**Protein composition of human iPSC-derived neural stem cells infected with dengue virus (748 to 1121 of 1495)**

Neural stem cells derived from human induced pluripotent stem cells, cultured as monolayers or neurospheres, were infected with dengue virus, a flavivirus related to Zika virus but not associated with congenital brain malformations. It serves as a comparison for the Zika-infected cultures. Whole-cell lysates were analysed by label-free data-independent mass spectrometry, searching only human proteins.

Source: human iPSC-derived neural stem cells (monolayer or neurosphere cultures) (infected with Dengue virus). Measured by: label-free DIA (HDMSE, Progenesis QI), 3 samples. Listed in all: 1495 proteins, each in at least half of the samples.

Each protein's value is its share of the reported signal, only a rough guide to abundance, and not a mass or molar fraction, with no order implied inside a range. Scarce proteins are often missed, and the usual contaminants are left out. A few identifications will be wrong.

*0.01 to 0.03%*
Symbol,Name
AASDHPPT,L-aminoadipate-semialdehyde dehydrogenase-phosphopantetheinyl transferase
ABCE1,ATP-binding cassette sub-family E member 1
ACAT1,"Acetyl-CoA acetyltransferase, mitochondrial"
ACIN1,Apoptotic chromatin condensation inducer in the nucleus
ACO2,"Aconitate hydratase, mitochondrial"
ACTL6A,Actin-like protein 6A
ACTN1/MYCLP1,Alpha-actinin-1
ACTR1B,Beta-centractin
ACTR2,Actin-related protein 2
ADAP1,Arf-GAP with dual PH domain-containing protein 1
AFG2A,ATPase family gene 2 protein homolog A
AIMP1,Aminoacyl tRNA synthase complex-interacting multifunctional protein 1
AIMP2,Aminoacyl tRNA synthase complex-interacting multifunctional protein 2
AKAP9,A-kinase anchor protein 9
AKR1A1,Aldo-keto reductase family 1 member A1
ALDOC,Fructose-bisphosphate aldolase C
ANKRD36BP1,Putative ankyrin repeat domain-containing protein 26-like 1
ANP32B,Acidic leucine-rich nuclear phosphoprotein 32 family member B
ANP32CP,Putative uncharacterized protein ANP32CP
ANXA1,Annexin A1
AOC2,Amine oxidase [copper-containing] 2
AP1B1,AP-1 complex subunit beta-1
AP5B1,AP-5 complex subunit beta-1
APRT,Adenine phosphoribosyltransferase
AQP4,Aquaporin-4
ARCN1,Coatomer subunit delta
ARPC4,Actin-related protein 2/3 complex subunit 4
ASAP1,"Arf-GAP with SH3 domain, ANK repeat and PH domain-containing protein 1"
ASNS,Asparagine synthetase [glutamine-hydrolyzing]
ATP2A1,Sarcoplasmic/endoplasmic reticulum calcium ATPase 1
ATP2A2,Sarcoplasmic/endoplasmic reticulum calcium ATPase 2
ATP2A3,Sarcoplasmic/endoplasmic reticulum calcium ATPase 3
ATP5MK,"ATP synthase F(0) complex subunit k, mitochondrial"
BANF1,Barrier-to-autointegration factor
BFSP2,Phakinin
BTF3L4,Transcription factor BTF3 homolog 4
CACYBP,Calcyclin-binding protein
CAD,Multifunctional protein CAD
CAPRIN1,Caprin-1
CAPZA2,F-actin-capping protein subunit alpha-2
CCDC144CP,Putative coiled-coil domain-containing protein 144C
CDC37,Hsp90 co-chaperone Cdc37
CDH2,Cadherin-2
CDK12,Cyclin-dependent kinase 12
CDK13,Cyclin-dependent kinase 13
CDK3/YES1/CDK4/…,Cyclin-dependent kinase 3
CDK6,Cyclin-dependent kinase 6
CENPV,Centromere protein V
CEP170,Centrosomal protein of 170 kDa
CFAP58,Cilia- and flagella-associated protein 58
CHIC2,Cysteine-rich hydrophobic domain-containing protein 2
CHMP7,Charged multivesicular body protein 7
CKM,Creatine kinase M-type
CMPK1,UMP-CMP kinase
CNN2,Calponin-2
COPS4,COP9 signalosome complex subunit 4
COPS8,COP9 signalosome complex subunit 8
CORO7,Coronin-7
COX5B,"Cytochrome c oxidase subunit 5B, mitochondrial"
CPNE3,Copine-3
CRKL,Crk-like protein
CRYZ,Quinone oxidoreductase
CSNK2A1/CSNK2A3,Casein kinase II subunit alpha
CSRP2,Cysteine and glycine-rich protein 2
CYB5R3,NADH-cytochrome b5 reductase 3
CYCS,Cytochrome c
DCTN2,Dynactin subunit 2
DDB1,DNA damage-binding protein 1
DDX21,Nucleolar RNA helicase 2
DDX46,Probable ATP-dependent RNA helicase DDX46
DDX6,Probable ATP-dependent RNA helicase DDX6
DEK,Protein DEK
DHX57,Putative ATP-dependent RNA helicase DHX57
DHX8,ATP-dependent RNA helicase DHX8
DLD,"Dihydrolipoyl dehydrogenase, mitochondrial"
DNAH14,Dynein axonemal heavy chain 14
DYNC1LI1,Cytoplasmic dynein 1 light intermediate chain 1
DYNLL2,"Dynein light chain 2, cytoplasmic"
EIF2S1,Eukaryotic translation initiation factor 2 subunit 1
EIF3A,Eukaryotic translation initiation factor 3 subunit A
EIF5,Eukaryotic translation initiation factor 5
EIF5A2,Eukaryotic translation initiation factor 5A-2
EIF6,Eukaryotic translation initiation factor 6
ELOC,Elongin-C
EPRS1,Bifunctional glutamate/proline--tRNA ligase
ESYT1,Extended synaptotagmin-1
FDFT1,Squalene synthase
FDXR,"NADPH:adrenodoxin oxidoreductase, mitochondrial"
FERMT2,Fermitin family homolog 2
FHL1,Four and a half LIM domains protein 1
FKBP1A,Peptidyl-prolyl cis-trans isomerase FKBP1A
FLNB,Filamin-B
GLRX3,Glutaredoxin-3
GNAI3/GNAI1,Guanine nucleotide-binding protein G(i) subunit alpha-3
GNAO1,Guanine nucleotide-binding protein G(o) subunit alpha
GNB1,Guanine nucleotide-binding protein G(I)/G(S)/G(T) subunit beta-1
GNB3,Guanine nucleotide-binding protein G(I)/G(S)/G(T) subunit beta-3
GNPDA1/GNPDA2,Glucosamine-6-phosphate deaminase 1
GNS,N-acetylglucosamine-6-sulfatase
GPAT3,Glycerol-3-phosphate acyltransferase 3
GPHN,Gephyrin
GRSF1,G-rich sequence factor 1
GRWD1,Glutamate-rich WD repeat-containing protein 1
GSPT1/GSPT2,Eukaryotic peptide chain release factor GTP-binding subunit ERF3A
GSR,"Glutathione reductase, mitochondrial"
GTF2I,General transcription factor II-I
HDGF,Hepatoma-derived growth factor
HINT1,Adenosine 5'-monophosphoramidase HINT1
HMBS,Porphobilinogen deaminase
HMGA2,High mobility group protein HMGI-C
HMGB3,High mobility group protein B3
HMGN2,Non-histone chromosomal protein HMG-17
HNRNPH2,Heterogeneous nuclear ribonucleoprotein H2
HSP90AA5P,Putative heat shock protein HSP 90-alpha A5
IDI1,Isopentenyl-diphosphate Delta-isomerase 1
INA,Alpha-internexin
IPO7,Importin-7
IQGAP1,Ras GTPase-activating-like protein IQGAP1
ISYNA1,Inositol-3-phosphate synthase 1
JPT2,Jupiter microtubule associated homolog 2
JUP,Junction plakoglobin
KIF3C,Kinesin-like protein KIF3C
KRT20,"Keratin, type I cytoskeletal 20"
LMNB2,Lamin-B2
LRRC59,Leucine-rich repeat-containing protein 59
LYN,Tyrosine-protein kinase Lyn
MAK,Serine/threonine-protein kinase MAK
MANF,Mesencephalic astrocyte-derived neurotrophic factor
MAT2B,Methionine adenosyltransferase 2 subunit beta
MCM5,DNA replication licensing factor MCM5
MEN1,Menin
MGST1,Microsomal glutathione S-transferase 1
MRPL1,Large ribosomal subunit protein uL1m
MSH6,DNA mismatch repair protein Msh6
MTCH2,Mitochondrial carrier homolog 2
MX1,Interferon-induced GTP-binding protein Mx1
MYG1,MYG1 exonuclease
MYH14,Myosin-14
MYL12B/MYL12A/MYL9,Myosin regulatory light chain 12B
NAA15,"N-alpha-acetyltransferase 15, NatA auxiliary subunit"
NAPA/NAPB,Alpha-soluble NSF attachment protein
NARS1,"Asparagine--tRNA ligase, cytoplasmic"
NCAPH,Condensin complex subunit 2
NDUFV2,"NADH dehydrogenase [ubiquinone] flavoprotein 2, mitochondrial"
NHERF4,Na(+)/H(+) exchange regulatory cofactor NHE-RF4
NME2P1,Putative nucleoside diphosphate kinase
NOP56,Nucleolar protein 56
NOP58,Nucleolar protein 58
NOVA2,RNA-binding protein Nova-2
NR2C1,Nuclear receptor subfamily 2 group C member 1
NR2F2,COUP transcription factor 2
NUDC,Nuclear migration protein nudC
NUDCD2,NudC domain-containing protein 2
NUDT5,ADP-sugar pyrophosphatase
NUP155,Nuclear pore complex protein Nup155
PABPC1,Polyadenylate-binding protein 1
PAFAH1B1,Platelet-activating factor acetylhydrolase IB subunit beta
PAK2/PAK1,Serine/threonine-protein kinase PAK 2
PDCD5,Programmed cell death protein 5
PDCD6,Programmed cell death protein 6
PGAM2,Phosphoglycerate mutase 2
PITPNB,Phosphatidylinositol transfer protein beta isoform
PLXNA1,Plexin-A1
PLXNA2,Plexin-A2
PLXNA3,Plexin-A3
PLXNA4,Plexin-A4
PPIAL4E/PPIAL4D/PPIAL4F/…,Peptidyl-prolyl cis-trans isomerase A-like 4E
PPM1F,Protein phosphatase 1F
PPP1CC,Serine/threonine-protein phosphatase PP1-gamma catalytic subunit
PPP2R1B,Serine/threonine-protein phosphatase 2A 65 kDa regulatory subunit A beta isoform
PPP4C,Serine/threonine-protein phosphatase 4 catalytic subunit
PRKAR1A,cAMP-dependent protein kinase type I-alpha regulatory subunit
PRMT5,Protein arginine N-methyltransferase 5
PRPSAP2,Phosphoribosyl pyrophosphate synthase-associated protein 2
PRXL2A,Peroxiredoxin-like 2A
PSMA1,Proteasome subunit alpha type-1
PSMA8,Proteasome subunit alpha-type 8
PSMB2,Proteasome subunit beta type-2
PSMB4,Proteasome subunit beta type-4
PSMD13,26S proteasome non-ATPase regulatory subunit 13
PSMD6,26S proteasome non-ATPase regulatory subunit 6
PSMD7,26S proteasome non-ATPase regulatory subunit 7
PSMD9,26S proteasome non-ATPase regulatory subunit 9
PTMS,Parathymosin
PTTG1IP,Pituitary tumor-transforming gene 1 protein-interacting protein
PYM1,Partner of Y14 and mago
QKI,KH domain-containing RNA-binding protein QKI
RAB10,Ras-related protein Rab-10
RAB11A/RAB11B,Ras-related protein Rab-11A
RAB14,Ras-related protein Rab-14
RAB1B,Ras-related protein Rab-1B
RAB30,Ras-related protein Rab-30
RAB5C/RAB5A,Ras-related protein Rab-5C
RAB6B,Ras-related protein Rab-6B
RAD1,Cell cycle checkpoint protein RAD1
RANGAP1,Ran GTPase-activating protein 1
RBM14,RNA-binding protein 14
RBM3,RNA-binding protein 3
RBM4/RBM4B,RNA-binding protein 4
RCC2,Protein RCC2
RCN2,Reticulocalbin-2
RFC5,Replication factor C subunit 5
RIMS3,Regulating synaptic membrane exocytosis protein 3
RPA1,Replication protein A 70 kDa DNA-binding subunit
RPA2,Replication protein A 32 kDa subunit
RPL10,Large ribosomal subunit protein uL16
RPL10A,Large ribosomal subunit protein uL1
RPL23A,Large ribosomal subunit protein uL23
RPL32,Large ribosomal subunit protein eL32
RPL36A/RPL36AL,Large ribosomal subunit protein eL42
RPRD1A,Regulation of nuclear pre-mRNA domain-containing protein 1A
RPRD1B,Regulation of nuclear pre-mRNA domain-containing protein 1B
RPS15,Small ribosomal subunit protein uS19
RPS26/RPS26P11,Small ribosomal subunit protein eS26
RPS28,Small ribosomal subunit protein eS28
RSL1D1,Ribosomal L1 domain-containing protein 1
RSU1,Ras suppressor protein 1
RTRAF,"RNA transcription, translation and transport factor protein"
RYK,Tyrosine-protein kinase RYK
SAFB,Scaffold attachment factor B1
SARS2,"Serine--tRNA ligase, mitochondrial"
SART3,"Spliceosome associated factor 3, U4/U6 recycling protein"
SCP2,Sterol carrier protein 2
SCRN1,Secernin-1
SEC23A,Protein transport protein Sec23A
SEPHS1,"Selenide, water dikinase 1"
SEPTIN4,Septin-4
SEPTIN6,Septin-6
SF3B3,Splicing factor 3B subunit 3
SF3B4,Splicing factor 3B subunit 4
SF3B5,Splicing factor 3B subunit 5
SFXN1/SFXN3,Sideroflexin-1
SH3BGRL3,SH3 domain-binding glutamic acid-rich-like protein 3
SLC2A1,"Solute carrier family 2, facilitated glucose transporter member 1"
SMS,Spermine synthase
SNRNP70,U1 small nuclear ribonucleoprotein 70 kDa
SNRPA1,U2 small nuclear ribonucleoprotein A'
SNRPF,Small nuclear ribonucleoprotein F
SNRPN/SNRPB,Small nuclear ribonucleoprotein-associated protein N
SORD,Sorbitol dehydrogenase
SP100,Nuclear autoantigen Sp-100
SRM,Spermidine synthase
SRP68,Signal recognition particle subunit SRP68
SRP72,Signal recognition particle subunit SRP72
SRSF2,Serine/arginine-rich splicing factor 2
SRSF4,Serine/arginine-rich splicing factor 4
SRSF8,Serine/arginine-rich splicing factor 8
SSBP1,"Single-stranded DNA-binding protein, mitochondrial"
SSRP1,FACT complex subunit SSRP1
STK25,Serine/threonine-protein kinase 25
SUGT1,Protein SGT1 homolog
SURF4,Surfeit locus protein 4
SYCP2L,Synaptonemal complex protein 2-like
TADA2B,Transcriptional adapter 2-beta
TAF15,TATA-binding protein-associated factor 2N
TARS1,"Threonine--tRNA ligase 1, cytoplasmic"
TMED10,Transmembrane emp24 domain-containing protein 10
TMED2,Transmembrane emp24 domain-containing protein 2
TNPO3,Transportin-3
TOMM22,Mitochondrial import receptor subunit TOM22 homolog
TPBGL,Trophoblast glycoprotein-like
TRIM10,Tripartite motif-containing protein 10
TUBB4B,Tubulin beta-4B chain
TUBB6,Tubulin beta-6 chain
TXNL1,Thioredoxin-like protein 1
TXNRD1,"Thioredoxin reductase 1, cytoplasmic"
TYMS,Thymidylate synthase
UBA2,SUMO-activating enzyme subunit 2
UBE2I,SUMO-conjugating enzyme UBC9
UBE2L5,Ubiquitin-conjugating enzyme E2 L5
UBQLN4,Ubiquilin-4
UBTF,Nucleolar transcription factor 1
UGDH,UDP-glucose 6-dehydrogenase
UGGT1,UDP-glucose:glycoprotein glucosyltransferase 1
ULK4,Serine/threonine-protein kinase ULK4
UQCRC1,"Cytochrome b-c1 complex subunit 1, mitochondrial"
UQCRH,"Cytochrome b-c1 complex subunit 6, mitochondrial"
VAMP3/VAMP2,Vesicle-associated membrane protein 3
VAPA,Vesicle-associated membrane protein-associated protein A
VAT1,Synaptic vesicle membrane protein VAT-1 homolog
VBP1,Prefoldin subunit 3
VDAC3,Non-selective voltage-gated ion channel VDAC3
VPS29,Vacuolar protein sorting-associated protein 29
VPS35,Vacuolar protein sorting-associated protein 35
WDR77,Methylosome protein WDR77
WWC1,Protein KIBRA
XPNPEP3,Xaa-Pro aminopeptidase 3
XRN2,5'-3' exoribonuclease 2
YARS1,"Tyrosine--tRNA ligase, cytoplasmic"

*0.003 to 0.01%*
Gene,Description
ACTL6B,Actin-like protein 6B
AGBL4,Cytosolic carboxypeptidase 6
AGPAT1,1-acyl-sn-glycerol-3-phosphate acyltransferase alpha
AKAP12,A-kinase anchor protein 12
ANKRD12,Ankyrin repeat domain-containing protein 12
ARF5,ADP-ribosylation factor 5
ARPC2,Actin-related protein 2/3 complex subunit 2
ATP5MG,"ATP synthase F(0) complex subunit g, mitochondrial"
ATP5PB,"ATP synthase peripheral stalk subunit b, mitochondrial"
BARX1,Homeobox protein BarH-like 1
BAX,Apoptosis regulator BAX
BTF3,Transcription factor BTF3
CALCOCO2,Calcium-binding and coiled-coil domain-containing protein 2
CALHM5,Calcium homeostasis modulator protein 5
CAMK2D/CAMK2B,Calcium/calmodulin-dependent protein kinase type II subunit delta
CAPNS1,Calpain small subunit 1
CCDC146,Coiled-coil domain-containing protein 146
COPS3,COP9 signalosome complex subunit 3
CORO1C,Coronin-1C
CTPS1,CTP synthase 1
DHCR24,Delta(24)-sterol reductase
ECH1,"Delta(3,5)-Delta(2,4)-dienoyl-CoA isomerase, mitochondrial"
EIF2S3,Eukaryotic translation initiation factor 2 subunit 3
EIF3F,Eukaryotic translation initiation factor 3 subunit F
EIF3M,Eukaryotic translation initiation factor 3 subunit M
FANCA,Fanconi anemia group A protein
FIS1,Mitochondrial fission 1 protein
G3BP2,Ras GTPase-activating protein-binding protein 2
GATD3,"Glutamine amidotransferase-like class 1 domain-containing protein 3, mitochondrial"
GINS1,DNA replication complex GINS protein PSF1
GINS3,DNA replication complex GINS protein PSF3
GNAS,Guanine nucleotide-binding protein G(s) subunit alpha isoforms XLas
GPM6B,Neuronal membrane glycoprotein M6-b
GPSM2,G-protein-signaling modulator 2
GRIA3,Glutamate receptor 3
HSD17B12,Very-long-chain 3-oxoacyl-CoA reductase
HSP90AA4P,Putative heat shock protein HSP 90-alpha A4
HSP90AB3P,Putative heat shock protein HSP 90-beta-3
HSP90B2P,Putative endoplasmin-like protein
HSPB1,Heat shock protein beta-1
IMPDH1,Inosine-5'-monophosphate dehydrogenase 1
KLB,Beta-klotho
LDHAL6B,L-lactate dehydrogenase A-like 6B
MAPK3,Mitogen-activated protein kinase 3
MARS1,"Methionine--tRNA ligase, cytoplasmic"
MESD,LRP chaperone MESD
MLYCD,"Malonyl-CoA decarboxylase, mitochondrial"
MPST,3-mercaptopyruvate sulfurtransferase
MSI2,RNA-binding protein Musashi homolog 2
MTRR,Methionine synthase reductase
NDUFA10,"NADH dehydrogenase [ubiquinone] 1 alpha subcomplex subunit 10, mitochondrial"
NDUFA13,NADH dehydrogenase [ubiquinone] 1 alpha subcomplex subunit 13
NELFB,Negative elongation factor B
NMT1,Glycylpeptide N-tetradecanoyltransferase 1
NUP50,Nuclear pore complex protein Nup50
NUP93,Nuclear pore complex protein Nup93
PDHA1,"Pyruvate dehydrogenase E1 component subunit alpha, somatic form, mitochondrial"
PFKL,"ATP-dependent 6-phosphofructokinase, liver type"
PLIN3,Perilipin-3
PMFBP1,Polyamine-modulated factor 1-binding protein 1
PPP1R7,Protein phosphatase 1 regulatory subunit 7
PPT1,Palmitoyl-protein thioesterase 1
PRCP,Lysosomal Pro-X carboxypeptidase
PRKRA,Interferon-inducible double-stranded RNA-dependent protein kinase activator A
PSMB7,Proteasome subunit beta type-7
RAB2A,Ras-related protein Rab-2A
RBBP7,Histone-binding protein RBBP7
RGS5,Regulator of G-protein signaling 5
RHOG,Rho-related GTP-binding protein RhoG
RPL13A/RPL13AP3,Large ribosomal subunit protein uL13
RPL21,Large ribosomal subunit protein eL21
RPS29,Small ribosomal subunit protein uS14
SF3A2,Splicing factor 3A subunit 2
SNRPB2,U2 small nuclear ribonucleoprotein B''
SRP19,Signal recognition particle 19 kDa protein
SUMO1/SUMO1P1,Small ubiquitin-related modifier 1
TEX15,Testis-expressed protein 15
TNXB,Tenascin-X
TPT1,Translationally-controlled tumor protein
TRA2A,Transformer-2 protein homolog alpha
TUBA4A,Tubulin alpha-4A chain
TXNDC17,Thioredoxin domain-containing protein 17
UNC119B,Protein unc-119 homolog B
UQCRB,Cytochrome b-c1 complex subunit 7
USP39,Ubiquitin carboxyl-terminal hydrolase 39